# 3-methyl-2-oxobutanoate hydroxymethyltransferase (panB) in Bacillus subtilis

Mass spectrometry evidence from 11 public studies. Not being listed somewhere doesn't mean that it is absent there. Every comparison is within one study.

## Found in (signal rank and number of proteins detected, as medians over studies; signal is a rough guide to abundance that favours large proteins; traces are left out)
  pellicle biofilm: no. 390 of 2500 (1 study)
  cultured cells: no. 370 of 1700 (7 studies, 280 to 440)
  spores and germinating cells: no. 580 of 1500 (1 study)
  spores: no. 600 of 1500 (2 studies, 400 to 810)

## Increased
  Bacillus subtilis cultures grown in LB medium at 37 °C; 60 min at 54 °C vs before heat shock, wild type: 1.9x (n=3)
  Bacillus subtilis cultures grown in LB medium at 37 °C; 60 min at 54 °C vs before heat shock, ymcA deletion: 1.8x (n=3)
  spores of Bacillus subtilis strain PS533; moderate high-pressure superdormant spores vs initial dormant spores: 2.1x (n=4)